**Homo sapiens Serine/threonine-protein phosphatase 2A 56 kDa regulatory subunit delta isoform (PPP2R5D) (entries 1 to 281 of 845)**

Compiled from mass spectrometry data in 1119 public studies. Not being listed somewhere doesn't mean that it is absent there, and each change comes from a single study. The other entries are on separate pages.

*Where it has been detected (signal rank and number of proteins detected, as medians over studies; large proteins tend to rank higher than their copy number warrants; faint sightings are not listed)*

• HEL cells [no. 100 of 5500 (1 study)]
• LPS141 cells [no. 320 of 6600 (1 study)]
• blood [no. 350 of 3400 (1 study)]
• mammary epithelial and breast cancer cell lines [no. 480 of 4300 (1 study)]
• lentoid bodies [no. 700 of 8700 (1 study)]
• AGS cells [no. 550 of 5300 (3 studies, 500 to 3300)]
• premotor cortex [no. 510 of 3700 (1 study)]
• NCI-H660 cells [no. 840 of 9500 (1 study)]
• LM2 cells [no. 750 of 7400 (1 study)]
• SNU-387 cells [no. 710 of 6300 (2 studies, 280 to 1100)]
• entorhinal cortex [no. 630 of 4800 (1 study)]
• hippocampal graft (Homo sapiens with Mus musculus) [no. 840 of 7600 (1 study)]
• temporal cortex [no. 710 of 4800 (2 studies, 660 to 760)]
• NCI-H929 cells [no. 980 of 8500 (1 study)]
• fibroblasts (Homo sapiens with Murine respirovirus) [no. 910 of 7300 (1 study)]
• testis [no. 830 of 5700 (1 study)]
• KM12SM cells [no. 900 of 6700 (1 study)]
• JeKo-1 cells [no. 830 of 5500 (1 study)]
• A549-hACE2 cells (Homo sapiens with Severe acute respiratory syndrome coronavirus 2) [no. 920 of 6700 (1 study)]
• A549-hACE2 cells [no. 940 of 6700 (1 study)]
• triple-negative breast cancer cells [no. 560 of 2300 (1 study)]
• iPSC-derived endothelial cells [no. 960 of 6700 (1 study)]
• osteosarcoma cells [no. 980 of 7100 (1 study)]
• CA1 region of hippocampus [no. 860 of 5300 (1 study)]
• QBI-293 cells [no. 990 of 7000 (1 study)]
• HMy2.C1R cells [no. 1100 of 7700 (1 study)]
• iPSC-derived neuronal cells [no. 1100 of 7600 (1 study)]
• iPSC-derived dopaminergic neurons [no. 1200 of 8800 (1 study)]
• D283 Med cells [no. 1200 of 9600 (1 study)]
• iPSC-derived neural cells [no. 1100 of 8300 (1 study)]
• MRC-5 cells (Homo sapiens with Simian adenovirus Y25 with Severe acute respiratory syndrome coronavirus 2) [no. 970 of 5900 (1 study)]
• parietal cortex [no. 770 of 3700 (1 study)]
• prefrontal cortex [no. 900 of 5000 (2 studies, 850 to 960)]
• OE19 cells [no. 730 of 3200 (1 study)]
• glioma stem cells [no. 1100 of 7000 (3 studies, 1000 to 2000)]
• SKOV3-IP1 cells [no. 1000 of 6300 (1 study)]
• T-ALL cells [no. 1100 of 7500 (1 study)]
• cerebral organoids [no. 1100 of 6800 (5 studies, 880 to 2600)]
• organotypic epidermis [no. 1100 of 6700 (1 study)]
• pancreatic stellate cells [no. 860 of 4200 (1 study)]
• iPSC-derived cortical neurons [no. 990 of 5500 (2 studies, 480 to 1500)]
• differentiated neural progenitor cells [no. 1000 of 5900 (1 study)]
• MAST109 cells [no. 1300 of 8700 (1 study)]
• OECM-1 cells [no. 1100 of 6700 (1 study)]
• induced neurons [no. 1000 of 5900 (5 studies, 880 to 2400)]
• H1792 cells [no. 730 of 2900 (1 study)]
• iPSC-derived astrocytes (Homo sapiens with JC polyomavirus) [no. 1200 of 7600 (1 study)]
• KM12C cells [no. 1100 of 6800 (1 study)]
• cancer-associated fibroblasts [no. 1100 of 6700 (2 studies, 770 to 1500)]
• Ewing sarcoma cells [no. 1200 of 7300 (1 study)]
• KCNR cells [no. 1300 of 8700 (1 study)]
• A431 cells [no. 1100 of 6200 (4 studies, 900 to 3200)]
• red blood cells [no. 410 of 880 (2 studies, 290 to 540)]
• CaOV3 cells [no. 990 of 5000 (1 study)]
• ovarian clear cell carcinoma cells [no. 1100 of 6100 (1 study)]
• osteoblasts [no. 1200 of 7100 (1 study)]
• dentate gyrus [no. 980 of 4900 (1 study)]
• medulloblastoma tumor [no. 1300 of 8300 (1 study)]
• MRC-5 cells [no. 980 of 4700 (2 studies, 930 to 1000)]
• MFM223 and MDA-MB-231 cells [no. 1200 of 6900 (1 study)]
• synovial fibroblasts [no. 1100 of 6000 (1 study)]
• iPSC-derived midbrain dopaminergic neurons [no. 1200 of 6800 (2 studies, 600 to 1800)]
• HPAC cells [no. 1100 of 6100 (1 study)]
• HEK293 Flp-In cells [no. 1300 of 8400 (1 study)]
• LS180 cells [no. 1500 of 11000 (1 study)]
• JJN-3 cells [no. 1300 of 8400 (1 study)]
• SaOS-2 cells [no. 1200 of 7000 (1 study)]
• interventricular septum [no. 1100 of 5400 (1 study)]
• K029A cells [no. 1200 of 6600 (1 study)]
• MDA-MB-415 cells [no. 950 of 4000 (1 study)]
• substantia nigra [no. 1100 of 5000 (2 studies, 660 to 1500)]
• Mast97 cells [no. 1400 of 8700 (1 study)]
• Flp-In 293 cells [no. 1300 of 7700 (1 study)]
• BEAS-2B cells [no. 1100 of 5100 (2 studies, 1000 to 1100)]
• Purkinje cells [no. 880 of 3400 (1 study)]
• trophectoderm-like cells [no. 1400 of 8600 (1 study)]
• iPSC-derived neurons [no. 1200 of 6800 (6 studies, 720 to 1800)]
• cholangiocytes [no. 1300 of 7500 (1 study)]
• cultured breast cell line [no. 1300 of 6900 (1 study)]
• COR-L24 cells [no. 1400 of 8500 (1 study)]
• A673 cells [no. 1200 of 5900 (2 studies, 820 to 1500)]
• Panc 10.05 cells [no. 1100 of 5500 (1 study)]
• SW1990 cells [no. 1300 of 7000 (1 study)]
• MEL202 R625G-DEG cells [no. 1400 of 7900 (1 study)]
• cortical organoids [no. 1100 of 4900 (4 studies, 890 to 2100)]
• 92-1 cells [no. 840 of 2900 (1 study)]
• perirhinal cortex [no. 1100 of 4900 (1 study)]
• HL-60 cells [no. 1200 of 5700 (3 studies, 770 to 2600)]
• TEX cells [no. 1300 of 6800 (1 study)]
• hippocampus [no. 1000 of 4100 (4 studies, 820 to 1200)]
• cortical plate [no. 800 of 2600 (1 study)]
• medulloblastoma [no. 1400 of 7700 (2 studies, 1300 to 1500)]
• frontal cortex [no. 970 of 3700 (5 studies, 710 to 2300)]
• appendix [no. 720 of 2000 (1 study)]
• MDA-MB-231 cells [no. 1100 of 4500 (37 studies, middle half 820 to 1400)]
• skin tumor [no. 1300 of 6500 (1 study)]
• temporal lobe [no. 990 of 3800 (1 study)]
• OCI-Ly1 cells [no. 1400 of 7900 (1 study)]
• A549 cells (Homo sapiens with Simian adenovirus Y25 with Severe acute respiratory syndrome coronavirus 2) [no. 1300 of 6400 (1 study)]
• GSC456 glioblastoma stem cells [no. 1400 of 7000 (1 study)]
• urothelial cells [no. 1400 of 7500 (1 study)]
• HUVEC-CS cells [no. 1300 of 5900 (1 study)]
• SUP-T1 cells [no. 860 of 2700 (2 studies, 720 to 1000)]
• pluripotent stem cell-derived neurons [no. 1100 of 4100 (1 study)]
• Flp-In T-REx 293 cells [no. 1500 of 8300 (1 study)]
• brain [no. 1100 of 4700 (5 studies, 630 to 1700)]
• HFFF-TERT fibroblasts (Homo sapiens with human cytomegalovirus) [no. 1300 of 5800 (1 study)]
• MO3.13 cells [no. 940 of 3200 (1 study)]
• cervical squamous cell carcinoma cells [no. 1300 of 6300 (1 study)]
• lung microvascular endothelial cells [no. 1100 of 4600 (1 study)]
• ERα-CALUX cells [no. 1200 of 4700 (1 study)]
• fibroblasts [no. 1300 of 5700 (6 studies, 920 to 2800)]
• BT-549 cells [no. 1300 of 5900 (4 studies, 850 to 2000)]
• THP-1 macrophages (Homo sapiens with Vaccinia virus) [no. 1400 of 7200 (1 study)]
• Hs 578T cells [no. 1300 of 5600 (2 studies, 1100 to 1500)]
• prostate cancer cells [no. 1700 of 9600 (1 study)]
• luminal progenitor cells [no. 1300 of 5800 (1 study)]
• MOLT-4 cells [no. 1300 of 5600 (2 studies, 1200 to 1400)]
• UPMM3 cells [no. 960 of 3200 (1 study)]
• OVCAR-8 cells [no. 1300 of 6000 (3 studies, 1300 to 1500)]
• iPSC-derived cardiac cells [no. 1400 of 6800 (1 study)]
• Ewing sarcoma xenograft tumors (Homo sapiens with Mus musculus) [no. 1300 of 5600 (1 study)]
• iPSC-derived myoblasts [no. 1300 of 5700 (1 study)]
• Ishikawa cells [no. 1300 of 5400 (2 studies, 1100 to 1400)]
• neural stem cells [no. 1600 of 8400 (2 studies, 1300 to 1800)]
• cerebral cortex [no. 1300 of 5500 (5 studies, 1200 to 1600)]
• U251 cells [no. 1400 of 6600 (2 studies, 1300 to 1500)]
• KM12L4a cells [no. 1300 of 5600 (1 study)]
• NALM-6 cells [no. 1600 of 8100 (1 study)]
• RS4;11 cells [no. 1300 of 5800 (1 study)]
• VL-17A cells [no. 1400 of 6100 (1 study)]
• KBM-7 cells [no. 1500 of 7500 (1 study)]
• Jurkat cells [no. 1300 of 5900 (18 studies, middle half 1000 to 1400)]
• KARPAS-45 cells [no. 1000 of 3400 (1 study)]
• BT-20 cells [no. 1400 of 6000 (2 studies, 1300 to 1400)]
• HAP1 cells [no. 1500 of 7000 (10 studies, middle half 1300 to 1700)]
• SK-MEL-239 cells [no. 1200 of 4700 (1 study)]
• urothelial cells (Homo sapiens with BK polyomavirus) [no. 1500 of 7500 (1 study)]
• MKL-1 cells (Homo sapiens with Merkel cell polyomavirus) [no. 1100 of 3900 (1 study)]
• DU145 cells [no. 1400 of 6200 (2 studies)]
• AsPC-1 cells [no. 1300 of 5300 (2 studies, 940 to 1600)]
• CD8+ CAR-T cells [no. 1400 of 6400 (1 study)]
• EBC-1 cells [no. 1500 of 7100 (1 study)]
• GAMG cells [no. 1500 of 7000 (2 studies)]
• neurons [no. 1300 of 5800 (1 study)]
• CD4+ T cells [no. 1600 of 7700 (3 studies, 1100 to 4500)]
• PNT1A cells [no. 1300 of 5300 (1 study)]
• telencephalic organoids [no. 1400 of 5900 (1 study)]
• double-positive cells [no. 1400 of 5800 (1 study)]
• NCI-H2030 cells [no. 1400 of 5600 (2 studies, 1100 to 1700)]
• induced pluripotent stem cells [no. 1600 of 7300 (18 studies, middle half 1200 to 1700)]
• SNU-C5 cells (Homo sapiens with Escherichia coli) [no. 1700 of 9100 (1 study)]
• colorectal cancer organoids [no. 1500 of 6300 (2 studies, 940 to 2000)]
• 1BR3-hTERT cells [no. 1600 of 7400 (1 study)]
• EOL-1 cells [no. 1400 of 5900 (1 study)]
• H1299 cells [no. 1600 of 7300 (3 studies, 1500 to 1600)]
• SNU-423 cells [no. 1500 of 6600 (1 study)]
• stem cell-derived cerebral organoids [no. 1400 of 5600 (1 study)]
• giant cell tumor of bone cells [no. 1600 of 7000 (1 study)]
• MM6 cells [no. 1400 of 5900 (1 study)]
• U-87 MG cells [no. 1600 of 7400 (3 studies, 1500 to 2400)]
• iPSC-derived retinal pigment epithelium [no. 1600 of 7600 (1 study)]
• Merkel cell carcinoma xenograft tumor (Homo sapiens with Mus musculus) [no. 1900 of 11000 (1 study)]
• embryonic stem cells [no. 1600 of 7200 (5 studies, 780 to 1800)]
• SH-SY5Y cells [no. 1600 of 7300 (14 studies, middle half 1400 to 1700)]
• MIA PaCa-2 cells [no. 1400 of 5600 (10 studies, middle half 1200 to 1700)]
• IGROV1 cells [no. 1400 of 5200 (1 study)]
• T-REx-293 cells [no. 1600 of 7100 (2 studies, 1300 to 1900)]
• dermal microvascular endothelial cells [no. 1500 of 6700 (2 studies, 1300 to 1800)]
• Calu-3 cells (Homo sapiens with Severe acute respiratory syndrome coronavirus 2) [no. 1600 of 7400 (4 studies, 520 to 2700)]
• cultured cancer cells [no. 1700 of 8300 (1 study)]
• THP-1 cells (Homo sapiens with Semliki Forest virus) [no. 1300 of 4900 (1 study)]
• HFFF-TERT fibroblasts (Homo sapiens with Vaccinia virus) [no. 1600 of 6900 (2 studies, 1400 to 1800)]
• SNU-C5 cells [no. 1700 of 8000 (1 study)]
• NCH82 cells [no. 980 of 2600 (1 study)]
• LX-2 cells [no. 1600 of 7300 (2 studies, 1600 to 1700)]
• liver sinusoidal endothelial cells [no. 1600 of 6800 (1 study)]
• UPMM2 cells [no. 1000 of 3000 (1 study)]
• GP2d cells [no. 1500 of 6200 (1 study)]
• HFFF-TERT fibroblasts [no. 1600 of 6900 (2 studies, 1400 to 1800)]
• bone marrow mesenchymal stem cells [no. 1400 of 5500 (2 studies, 1000 to 1800)]
• OVSAHO cells [no. 1400 of 5000 (1 study)]
• ARPE-19 cells [no. 1600 of 6600 (2 studies, 1400 to 1700)]
• SW480 and SW620 cells [no. 1200 of 3700 (1 study)]
• hTERT RPE-1 cells [no. 1700 of 7100 (3 studies, 1500 to 2200)]
• endothelial cells [no. 1300 of 4300 (1 study)]
• WM239A cells [no. 1700 of 7200 (1 study)]
• MDA-MB-468 cells [no. 1500 of 6200 (4 studies, 1300 to 2100)]
• fibroblasts (Homo sapiens with Human betaherpesvirus 5) [no. 1600 of 6900 (1 study)]
• glioblastoma cells [no. 1600 of 6800 (4 studies, 710 to 2000)]
• H441 cells [no. 1700 of 7700 (2 studies, 1600 to 1900)]
• NCI-H1650 cells [no. 1200 of 3300 (1 study)]
• HT-29 cells [no. 1700 of 7100 (6 studies, 570 to 2400)]
• UT-7 cells [no. 1500 of 5900 (1 study)]
• renal proximal tubular epithelial cells (Homo sapiens with BK polyomavirus) [no. 1700 of 7500 (1 study)]
• WaGa cells (Homo sapiens with Merkel cell polyomavirus) [no. 1300 of 4200 (1 study)]
• cancer cell lines [no. 1700 of 6900 (2 studies, 900 to 2500)]
• AC16 cells [no. 1600 of 6500 (2 studies, 1000 to 2200)]
• myotubes [no. 1200 of 3500 (2 studies, 1000 to 1300)]
• activated CD4+ T cells [no. 1200 of 3400 (1 study)]
• TIG-3 cells [no. 1700 of 6700 (1 study)]
• SK-N-BE(2) cells [no. 1600 of 6600 (2 studies, 1500 to 1800)]
• renal proximal tubular epithelial cells [no. 1800 of 7500 (1 study)]
• NLF cells [no. 1200 of 3600 (1 study)]
• heart left ventricle [no. 1700 of 6800 (2 studies)]
• SCC13 cells [no. 1300 of 4400 (1 study)]
• HCC1937 cells [no. 1300 of 4100 (1 study)]
• KURAMOCHI cells [no. 1500 of 5100 (1 study)]
• A431/CCKBR cells [no. 1200 of 3500 (1 study)]
• iPS cells [no. 1300 of 3800 (4 studies, 1200 to 2200)]
• HLE-B3 cells [no. 1400 of 4600 (1 study)]
• brain organoids (Homo sapiens with Oropouche virus) [no. 1500 of 5200 (1 study)]
• U2OS cells [no. 1500 of 5200 (18 studies, middle half 1200 to 1700)]
• TT cells [no. 1900 of 8100 (1 study)]
• H9 embryonic stem cells [no. 1400 of 4600 (1 study)]
• pancreatic cancer cells [no. 1700 of 7000 (2 studies, 1500 to 2000)]
• HBEC3-KT cells [no. 1400 of 4600 (1 study)]
• SK-OV-3 cells [no. 1400 of 4400 (4 studies, 990 to 1500)]
• HEK293 cells [no. 1600 of 5900 (47 studies, middle half 1200 to 2000)]
• JHOC-5 cells [no. 1700 of 6900 (2 studies, 1500 to 2000)]
• HFF-1 cells [no. 1500 of 5400 (3 studies, 1500 to 2200)]
• bronchial epithelial cells (Homo sapiens with Severe acute respiratory syndrome coronavirus 2) [no. 1600 of 5400 (1 study)]
• neural progenitor cells [no. 1800 of 7300 (3 studies, 1500 to 1900)]
• lymphoma cell lines [no. 2000 of 9100 (1 study)]
• DAOY cells [no. 1600 of 5900 (2 studies, 1200 to 2100)]
• UPMD2 cells [no. 1200 of 3200 (1 study)]
• HPB-ALL cells [no. 1200 of 3200 (1 study)]
• SW480 cells [no. 1800 of 6900 (7 studies, 610 to 3900)]
• BJ fibroblasts [no. 1100 of 2500 (1 study)]
• stratum corneum [no. 1300 of 3500 (1 study)]
• infected red blood cells (Plasmodium falciparum with Homo sapiens) [no. 930 of 1900 (1 study)]
• brain endothelial cells [no. 2000 of 8500 (1 study)]
• ventricular zone [no. 1100 of 2600 (1 study)]
• cultured adipocytes [no. 1700 of 6000 (1 study)]
• middle temporal gyrus [no. 1200 of 3200 (1 study)]
• OMM2.5 cells [no. 1200 of 3400 (1 study)]
• PEER cells [no. 1300 of 3400 (1 study)]
• SU-DIPGXIII cells [no. 1100 of 2600 (1 study)]
• placenta barrier model [no. 1800 of 7000 (1 study)]
• sensorimotor cortex [no. 1200 of 3200 (1 study)]
• BJ-5ta cells [no. 1700 of 6400 (1 study)]
• bronchial epithelial cells [no. 1600 of 5500 (1 study)]
• naive pluripotent stem cells [no. 1400 of 4300 (1 study)]
• stem cell-derived cardiomyocyte aggregates [no. 1400 of 4000 (1 study)]
• T24 cells [no. 1700 of 5700 (3 studies, 1300 to 2100)]
• head and neck squamous cell carcinoma tumor [no. 2100 of 9200 (1 study)]
• tumor [no. 1700 of 6200 (1 study)]
• bronchial epithelial cells (Homo sapiens with Severe acute respiratory syndrome-related coronavirus) [no. 1600 of 5400 (1 study)]
• PC-3 cells [no. 1700 of 5800 (10 studies, middle half 1500 to 1800)]
• IMR-90 cells [no. 1900 of 7500 (1 study)]
• thymus [no. 1200 of 3100 (1 study)]
• P12-ICHIKAWA cells [no. 1300 of 3300 (1 study)]
• U937 cells [no. 1700 of 5800 (5 studies, 1500 to 2700)]
• LS1034 cells [no. 2000 of 7900 (1 study)]
• SNU-475 cells [no. 710 of 1000 (1 study)]
• A549 cells (Homo sapiens with Influenza B virus) [no. 1600 of 5300 (1 study)]
• lung endothelial cells [no. 2100 of 8500 (1 study)]
• RC-K8 cells [no. 2000 of 7800 (1 study)]
• CCRF-CEM cells [no. 1300 of 3600 (1 study)]
• aortic endothelial cells [no. 2100 of 8600 (1 study)]
• liver endothelial cells [no. 2100 of 8400 (1 study)]
• gastric cancer cell lines [no. 1900 of 7500 (1 study)]
• SQ20B cells [no. 1300 of 3200 (1 study)]
• kidney tubular epithelial cells [no. 2200 of 9200 (1 study)]
• HCT-15 cells [no. 1700 of 5400 (1 study)]
• white matter [no. 1400 of 3600 (3 studies, 820 to 1400)]
• SK-MEL-28 cells [no. 2400 of 11000 (1 study)]
• MCF-7 cells [no. 1600 of 4800 (28 studies, middle half 1300 to 2000)]
• memory T cells [no. 1700 of 5500 (1 study)]
• articular chondrocytes [no. 1900 of 7200 (1 study)]
• MCF7 and T47D cells [no. 2000 of 7400 (1 study)]
• A-498 cells [no. 2000 of 7400 (1 study)]
• CHME3 cells [no. 1400 of 3800 (1 study)]
• Panc-1 cells [no. 1700 of 5900 (7 studies, 1300 to 2300)]
• frontal lobe [no. 1200 of 3000 (1 study)]
• glioblastoma stem cells [no. 1300 of 3400 (1 study)]
• VCaP cells [no. 1800 of 6300 (2 studies, 1600 to 2100)]
• gingival fibroblasts (Homo sapiens with Human alphaherpesvirus 1) [no. 1700 of 5200 (1 study)]
• THP-1 macrophages [no. 1600 of 4800 (8 studies, middle half 1300 to 1800)]
• oocytes [no. 1000 of 1900 (1 study)]
• skin organoid epidermis [no. 1900 of 7100 (1 study)]